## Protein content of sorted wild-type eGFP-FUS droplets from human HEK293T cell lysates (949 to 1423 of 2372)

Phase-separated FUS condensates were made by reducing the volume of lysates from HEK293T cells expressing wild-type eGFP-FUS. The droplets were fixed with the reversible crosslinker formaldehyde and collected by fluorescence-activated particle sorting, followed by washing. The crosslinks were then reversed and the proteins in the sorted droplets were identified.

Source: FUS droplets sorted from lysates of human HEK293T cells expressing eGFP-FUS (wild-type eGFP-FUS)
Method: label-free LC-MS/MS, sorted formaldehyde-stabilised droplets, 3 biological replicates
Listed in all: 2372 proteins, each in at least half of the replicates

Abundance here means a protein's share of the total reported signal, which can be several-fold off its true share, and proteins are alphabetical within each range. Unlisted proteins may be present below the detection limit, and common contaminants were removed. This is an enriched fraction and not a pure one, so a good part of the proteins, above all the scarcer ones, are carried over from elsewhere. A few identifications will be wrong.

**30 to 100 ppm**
gene,known_location
AASDHPPT,cytoplasm and cytosol
ACAD9,mitochondrion
ACO1,cytoplasm and cytosol
ACO2,mitochondrion
ACOT7,cytoplasm and cytosol
ACTL6A,nucleus
ADSS2,cytoplasm and mitochondrion
AFG3L2,mitochondrion
AK4,mitochondrion
AKR1A1,cytoplasm and cytosol
AKR7A2,mitochondrion and Golgi
ALDH1L2,mitochondrion
ALG6,endoplasmic reticulum
ANKFY1,cytoplasm and endosome membrane
ANXA11,cytoplasm and melanosome
ANXA7,
AP2M1,cell membrane and membrane
AP3B1,cytoplasmic vesicle and clathrin-coated vesicle membrane
APEX1,nucleus and nucleolus
AQR,nucleus and nucleoplasm
ARHGAP1,cytoplasm
ARHGEF2,cytoplasm and cytoskeleton
ARID1A,nucleus
ARL1,Golgi and membrane
ARMT1,
ARPC4,cytoplasm and cytoskeleton
ATG13,cytoplasm and cytosol
ATP5MF,mitochondrion
ATP5MG,mitochondrion
ATP6V1B2,apical cell membrane and melanosome
ATXN2L,membrane and cytoplasm
BCCIP,nucleus and cytoplasm
BIRC6,Golgi and endosome
BLVRA,cytoplasm and cytosol
BPNT1,
BPTF,cytoplasm and nucleus
BYSL,cytoplasm and nucleus
C2CD2L,endoplasmic reticulum and cell membrane
CALU,endoplasmic reticulum and Golgi
CAPNS1,cytoplasm and cell membrane
CBX3,nucleus
CD276,membrane
CDC73,nucleus
CDK12,nucleus
CDK2,cytoplasm and cytoskeleton
CDK4,cytoplasm and nucleus
CDK5,cytoplasm and nucleus
CHCHD3,mitochondrion and cytoplasm
CHD1,nucleus and cytoplasm
CIT,cytoplasm
CLINT1,cytoplasm and perinuclear region
CLNS1A,cytoplasm and cytosol
CLPB,mitochondrion
CLPTM1,membrane
CLPX,mitochondrion
CMPK1,nucleus and cytoplasm
COASY,cytoplasm and mitochondrion
COMMD8,cytoplasm and nucleus
COMT,cytoplasm and cell membrane
COPS5,cytoplasm and cytosol
COPZ1,cytoplasm and Golgi
CORO1C,cell membrane and cell projection
CORO7,Golgi and cytoplasmic vesicle
COX5B,mitochondrion
CPNE1,nucleus and cytoplasm
CPOX,mitochondrion
CPSF3,nucleus
CSK,cytoplasm and cell membrane
CSRP2,nucleus
CSTF2,nucleus
CSTF3,nucleus
CTBP1,cytoplasm and nucleus
CTBP2,nucleus and synapse
CUL3,nucleus and Golgi
CYB5B,mitochondrion
CYRIB,membrane and mitochondrion
DAP3,mitochondrion
DCAF7,cytoplasm and nucleus
DCXR,membrane
DDX23,nucleus and chromosome
DDX24,cytoplasm and nucleus
DDX46,nucleus and cajal body
DDX47,nucleus and nucleolus
DDX50,nucleus and nucleolus
DDX52,nucleus and nucleolus
DFFA,cytoplasm
DHCR7,endoplasmic reticulum
DHRS7,endoplasmic reticulum
DHX16,nucleus and nucleoplasm
DHX29,cytoplasm
DHX38,nucleus
DNAJC11,mitochondrion
DNAJC8,nucleus
DPM1,endoplasmic reticulum
DSG2,cell membrane and cell junction
DTYMK,
ECHS1,mitochondrion
ECI1,mitochondrion
EDC3,cytoplasm and p-body
EDF1,cytoplasm and nucleus
EEA1,cytoplasm and early endosome membrane
EEF1E1,cytoplasm and cytosol
EIF2B4,cytoplasm and cytosol
EIF4A2,
EIF4B,
EIF4E,cytoplasm and p-body
EIF6,cytoplasm and nucleus
ENAH,cytoplasm and cytoskeleton
ERO1A,endoplasmic reticulum and Golgi
ERP44,endoplasmic reticulum
EXOC2,midbody and midbody ring
FAM50A,nucleus
FAM98B,nucleus and cytoplasm
FANCD2,nucleus
FERMT2,cytoplasm and cell cortex
FKBP10,endoplasmic reticulum
FKBP8,mitochondrion
FLII,nucleus and cytoplasm
FLNC,cytoplasm and membrane
FLOT2,cell membrane and membrane
FMR1,cytoplasm and cytoplasmic ribonucleoprotein granule
FOCAD,cell junction and focal adhesion
FXR1,cytoplasm and cytoplasmic ribonucleoprotein granule
GAR1,nucleus and nucleolus
GDI1,cytoplasm and Golgi
GET3,cytoplasm and endoplasmic reticulum
GFM1,mitochondrion
GIGYF2,
GLMN,
GLOD4,mitochondrion
GNAS,cell membrane
GNB2,cytoplasm and perinuclear region
GPS1,cytoplasm and nucleus
GSTK1,peroxisome
GSTM3,cytoplasm
GTF3C3,nucleus
GTF3C4,nucleus
GTPBP4,nucleus and nucleolus
GYS1,
H1-2,nucleus and chromosome
H3C15,nucleus and chromosome
HDAC2,nucleus and cytoplasm
HEATR3,
HECTD1,
HELLS,nucleus
HINT1,cytoplasm and nucleus
HLA-C,cell membrane and endoplasmic reticulum
HMBS,cytoplasm and cytosol
HMGB1/HMGB1P1,nucleus and chromosome
HMOX2,microsome membrane and endoplasmic reticulum
HSPBP1,
IDH1,cytoplasm and cytosol
ILKAP,cytoplasm
ILVBL,endoplasmic reticulum
ISOC1,
KIAA0825,
KIF11,cytoplasm and cytoskeleton
KIFBP,cytoplasm and cytoskeleton
KPNA1,cytoplasm and nucleus
LAS1L,nucleus and nucleolus
LIG3,mitochondrion and nucleus
LMNB1,nucleus
LMNB2,nucleus
LRRC47,
LUC7L3,nucleus
LYAR,nucleus and nucleolus
MAP2K2,cytoplasm and membrane
MCCC2,mitochondrion
MOGS,endoplasmic reticulum
MON2,early endosome membrane
MRPL15,mitochondrion
MRPL37,mitochondrion
MRPL38,mitochondrion
MRPL4,mitochondrion
MRPL44,mitochondrion
MRPS17,mitochondrion
MRPS2,mitochondrion
MRPS27,cytoplasm and mitochondrion
MRPS34,mitochondrion
MRPS7,mitochondrion
MT-ATP6,mitochondrion
MTAP,cytoplasm and nucleus
MTDH,endoplasmic reticulum and nucleus
MTHFD2,mitochondrion
MTX2,mitochondrion
MYL12A,
MYL6,
MYO1B,
MYO1C,cytoplasm and nucleus
NAA10,cytoplasm and nucleus
NAA25,cytoplasm
NAMPT,nucleus and cytoplasm
NANS,
NARS1,cytoplasm
NBAS,cytoplasm and endoplasmic reticulum
NCAPD3,nucleus
NDUFA10,mitochondrion
NDUFA8,mitochondrion
NDUFAF4,mitochondrion and membrane
NDUFB10,mitochondrion
NDUFB9,mitochondrion
NELFCD,nucleus
NF1,nucleus and nucleolus
NIPSNAP2,mitochondrion
NKRF,nucleus and nucleolus
NME1,cytoplasm and nucleus
NTMT1,nucleus
NTPCR,
NUP107,nucleus and nuclear pore complex
NUP133,nucleus and nuclear pore complex
NUP98,nucleus and nuclear pore complex
OGA,nucleus and cytoplasm
OSTC,endoplasmic reticulum and membrane
OXSR1,cytoplasm
PABPN1/BCL2L2,nucleus and cytoplasm
PAFAH1B1,cytoplasm and cytoskeleton
PAFAH1B2,cytoplasm
PAFAH1B3,cytoplasm
PCK2,mitochondrion
PCYOX1,lysosome
PDCD4,nucleus and cytoplasm
PDE12,mitochondrion
PDK3,mitochondrion
PDLIM1,cytoplasm and cytoskeleton
PDS5B,nucleus
PEBP1,cytoplasm
PELO,cytoplasm
PFKP,cytoplasm
PGRMC2,membrane and nucleus
PHF6,nucleus and nucleolus
PICALM,cell membrane and membrane
PLEC,cytoplasm and cytoskeleton
PLRG1,nucleus
PLS1,cytoplasm and cell projection
PMPCB,mitochondrion
PNN,nucleus and cell junction
PNPT1,cytoplasm and mitochondrion
POLD2,nucleus
POLR1C,nucleus and nucleolus
POLR2E,nucleus and nucleolus
POLR3B,nucleus and cytoplasm
POLRMT,mitochondrion
POR,endoplasmic reticulum
PPID,cytoplasm and nucleus
PPP1CB,cytoplasm and nucleus
PPP1CC,cytoplasm and nucleus
PPP2CA,cytoplasm and nucleus
PPP2R2A,
PRKAG1,
PRPF31,nucleus and cajal body
PRPF4,nucleus
PSMA1,cytoplasm and nucleus
PSMA2,cytoplasm and nucleus
PSMA3,cytoplasm and nucleus
PSMA5,cytoplasm and nucleus
PSMA6,cytoplasm and nucleus
PSMA7,cytoplasm and nucleus
PSMB2,cytoplasm and nucleus
PSMD4,
PSME4,cytoplasm and cytosol
PTCD3,mitochondrion
PTGES2,Golgi and cytoplasm
PTK7,membrane and cell junction
PTPA,cytoplasm and nucleus
PTPN1,endoplasmic reticulum
PTPN23,nucleus and cytoplasm
PTRH2,mitochondrion
PWP2,nucleus and nucleolus
QKI,nucleus and cytoplasm
RAB14,recycling endosome and early endosome membrane
RAB1A,Golgi and endoplasmic reticulum
RAB3GAP2,cytoplasm and endoplasmic reticulum
RAE1,cytoplasm and nucleus
RAP1GDS1,cytoplasm and cytosol
RBM15,nucleus and nucleoplasm
RBM17,nucleus
RBM3,nucleus and cytoplasm
RBMXL1,nucleus
RDH11,endoplasmic reticulum
RECQL,nucleus
RFC3,nucleus
RNF2,nucleus and cytoplasm
RNF213,cytoplasm and cytosol
RPA3,nucleus
RPL36A,cytoplasm
RPL37A,cytoplasm
RPL39P5/RPL39,
RPP30,nucleus and nucleolus
RPRD1B,nucleus
RPS29,cytoplasm and cytosol
RSL1D1,nucleus and nucleolus
RTCA,nucleus and nucleoplasm
SAAL1,nucleus
SACM1L,endoplasmic reticulum and Golgi
SALL2,nucleus
SBDS,cytoplasm and nucleus
SCAMP3,membrane
SCCPDH,
SCYL1,cytoplasm and cytoskeleton
SDAD1,nucleus and nucleolus
SEC11A,endoplasmic reticulum
SEC13,cytoplasmic vesicle and copii-coated vesicle membrane
SEC23B,cytoplasmic vesicle and copii-coated vesicle membrane
SEC24B,cytoplasmic vesicle and copii-coated vesicle membrane
SEC63,endoplasmic reticulum
SEPTIN11,cytoplasm and cytoskeleton
SF3A2,nucleus
SF3B4,nucleus
SFN,cytoplasm and nucleus
SGTA,cytoplasm and nucleus
SIGMAR1,nucleus and cytoplasmic vesicle
SIN3A,nucleus and nucleolus
SKIC8,nucleus and cytoplasm
SLC25A1,mitochondrion
SLC25A10,mitochondrion
SLC25A24,mitochondrion
SLC29A1,basolateral cell membrane and apical cell membrane
SLC7A1,cell membrane
SMARCAD1,nucleus and chromosome
SMARCC2,nucleus
SMN1,nucleus and gem
SNRNP40,nucleus
SNRPC,nucleus
SNRPF,cytoplasm and cytosol
SNX2,early endosome membrane and cell projection
SNX9,cytoplasmic vesicle membrane and cell membrane
SORD,mitochondrion and cell projection
SPTLC1,endoplasmic reticulum
SRCAP,nucleus
SRP54,nucleus and cytoplasm
SRPK1,cytoplasm and nucleus
SRPRA,endoplasmic reticulum
SRSF10,nucleus and cytoplasm
SRSF2,nucleus and nucleoplasm
SRSF5,nucleus
SSR1,endoplasmic reticulum
STK26,cytoplasm and Golgi
SUCLA2,mitochondrion
SYPL1,cytoplasmic vesicle membrane and melanosome
TBC1D4,cytoplasm
TBCB,cytoplasm and cytoskeleton
TBCD,cell junction and tight junction
TCERG1,nucleus
TECR,endoplasmic reticulum
THADA,
THOC3,nucleus
THRAP3,nucleus and nucleoplasm
TIA1,nucleus and cytoplasm
TIPRL,cytoplasm
TM9SF4,membrane and Golgi
TMED2,cytoplasmic vesicle membrane and cytoplasmic vesicle
TMED5,endoplasmic reticulum and Golgi
TOMM34,cytoplasm and mitochondrion
TOR1AIP1,nucleus
TP53BP1,nucleus and chromosome
TPT1,cytoplasm
TRIM25,cytoplasm and stress granule
TRMT1L,nucleus and nucleolus
TSNAX,cytoplasm and perinuclear region
TSR1,nucleus and nucleolus
TUBA4A,cytoplasm and cytoskeleton
TUBB4A,cytoplasm and cytoskeleton
TUBG1/TUBG2,cytoplasm and cytoskeleton
TWF2,cytoplasm and cytoskeleton
UBA3,
UBA5,cytoplasm and nucleus
UBE2L3,nucleus and cytoplasm
UBTF,nucleus and nucleolus
UCHL1,cytoplasm and endoplasmic reticulum
UFL1,endoplasmic reticulum and cytoplasm
UHRF1,nucleus
UQCRFS1/UQCRFS1P1,mitochondrion
URB2,nucleus and nucleolus
UROD,cytoplasm and cytosol
USP39,nucleus
UTRN,postsynaptic cell membrane and cytoplasm
VAPA,endoplasmic reticulum and cell membrane
VAPB,endoplasmic reticulum
VBP1,cytoplasm and nucleus
VTA1,cytoplasm and endosome membrane
WDHD1,nucleus and nucleoplasm
WDR1,cytoplasm and cytoskeleton
WDR18,nucleus and nucleolus
WDR6,cytoplasm
XPO6,nucleus and cytoplasm
YARS2,mitochondrion
YES1/FYN,cell membrane and cytoplasm
YTHDC2,cytoplasm and perinuclear region
YTHDF2,cytoplasm and cytosol
YWHAH,
ZC3H15,cytoplasm and nucleus
ZC3HAV1L,
ZNG1A/ZNG1B/ZNG1C/…,nucleus
ZW10,cytoplasm and endoplasmic reticulum
ZYX,cytoplasm and cytoskeleton

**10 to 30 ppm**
gene,known_location
AAAS,nucleus and nuclear pore complex
ADRM1,cytoplasm and nucleus
ALDH3A2,microsome membrane and endoplasmic reticulum
AP3D1,cytoplasm and Golgi
ARF5,Golgi and cytoplasm
ARPC2,cytoplasm and cytoskeleton
ATP6AP1,endoplasmic reticulum and cytoplasmic vesicle
BCAS2,nucleus and nucleolus
CAND2,nucleus
CDH2,cell membrane and sarcolemma
CDK11B,cytoplasm and nucleus
CELF1,nucleus and cytoplasm
COPS7B,cytoplasm and nucleus
COX5A,mitochondrion
CREBBP,cytoplasm and nucleus
CUL2,nucleus
DDRGK1,endoplasmic reticulum
DHX57,
DNPH1,cytoplasm and nucleus
DTL,nucleus and cytoplasm
FIP1L1,nucleus
HAX1,mitochondrion and endoplasmic reticulum
HBS1L,cytoplasm
HP1BP3,nucleus and chromosome
HSP90AA5P,cytoplasm
HTATSF1,nucleus and chromosome
KLC1,cell projection and growth cone
LAMP1,lysosome and endosome membrane
MAGED2,
MAPRE2,cytoplasm and cytoskeleton
MAZ,nucleus
METAP1,cytoplasm
MIA3,endoplasmic reticulum
MPI,cytoplasm
MRE11,nucleus and chromosome
MRPL28,mitochondrion
MRPL39,mitochondrion
MRPS35,mitochondrion
MRTO4,nucleus and nucleolus
MTARC1,mitochondrion and membrane
NDUFS8,mitochondrion
NIPBL,nucleus and chromosome
NISCH,cell membrane and cytoplasm
NOB1,nucleus
NOL6,nucleus and nucleolus
NOSIP,cytoplasm and nucleus
NPC1,late endosome membrane and lysosome
OPA1,mitochondrion
P3H1,endoplasmic reticulum and secreted
PCM1,cytoplasm and cytoskeleton
PDCD2L,
PDCD6,endoplasmic reticulum and cytoplasmic vesicle
PES1,nucleus and nucleolus
PGM2,cytoplasm and cytosol
POLG,mitochondrion
PPP6C,mitochondrion and cytoplasm
PRRC1,Golgi and cytoplasm
PSMB6,cytoplasm and nucleus
PYGB,
ROCK1,cytoplasm and cytoskeleton
RRM2,cytoplasm and nucleus
RTN3,endoplasmic reticulum and Golgi
SAR1B,endoplasmic reticulum and Golgi
SDHB,mitochondrion
SPCS2,endoplasmic reticulum
SPCS3,endoplasmic reticulum
SRP14,cytoplasm
SUCLG1,mitochondrion
TBL3,nucleus and nucleolus
TCOF1,nucleus and nucleolus
TMEM109,nucleus and endoplasmic reticulum
TMEM33,endoplasmic reticulum and melanosome
TNPO2,cytoplasm and nucleus
TOMM20,mitochondrion
TP53RK,cytoplasm and nucleus
TRIP6,cytoplasm and cytoskeleton
UPF2,cytoplasm and perinuclear region
VPS4A,late endosome membrane and midbody
WBP11,nucleus and cytoplasm
WDR82,nucleus and chromosome